== B4E2A6 (cDNA FLJ55508, highly similar to Sad1/unc-84-like protein 2) in Homo sapiens ==

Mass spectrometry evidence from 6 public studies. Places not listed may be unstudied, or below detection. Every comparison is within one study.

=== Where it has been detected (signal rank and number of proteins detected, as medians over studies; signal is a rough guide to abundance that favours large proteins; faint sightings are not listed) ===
  craniopharyngioma  #600 of 5300 (1 study)
  hTERT-BJ-5ta fibroblasts  #710 of 2300 (1 study)
  SEM cells  #1600 of 8100 (1 study)
  KCNR cells  #3000 of 8700 (1 study)
  MAST109 cells  #3200 of 8700 (1 study)
  Mast97 cells  #3400 of 8700 (1 study)
  coronary artery smooth muscle cells  #2400 of 3800 (1 study)
  T2 cells  #2700 of 4700 (1 study)